**ATP6V1H V-type proton ATPase subunit H, Bos taurus**

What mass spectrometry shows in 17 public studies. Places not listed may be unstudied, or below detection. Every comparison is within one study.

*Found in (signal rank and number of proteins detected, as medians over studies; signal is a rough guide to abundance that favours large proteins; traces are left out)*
* arcuate nucleus; no. 600 of 4300 (1 study)
* cerebral cortex; no. 340 of 1200 (1 study)
* anterior pituitary; no. 630 of 3800 (1 study)
* submandibular gland; no. 810 of 3100 (1 study)
* kidney; no. 1100 of 5200 (1 study)
* blastocyst; no. 930 of 2200 (2 studies, 830 to 1000)
* peripheral blood lymphocytes; no. 960 of 1900 (1 study)
* rumen epithelium; no. 1300 of 3000 (1 study)
* sperm; no. 1000 of 1700 (3 studies, 850 to 1200)
* testis; no. 1800 of 4400 (1 study)
* granulosa cells; no. 1900 of 4100 (1 study)

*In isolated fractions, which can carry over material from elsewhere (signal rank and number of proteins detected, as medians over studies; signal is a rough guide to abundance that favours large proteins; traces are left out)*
* rod outer segments, membranes; no. 300 of 2900 (1 study)

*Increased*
* corpus luteum of German Fleckvieh dairy cows; pregnancy month >7 vs month 1-2: 1.9-fold (n=8)
* pools of 4 in vivo-developed embryos from Holstein donor cows; blastocyst vs 8-12 cell stage: quantified only in blastocyst (n=4)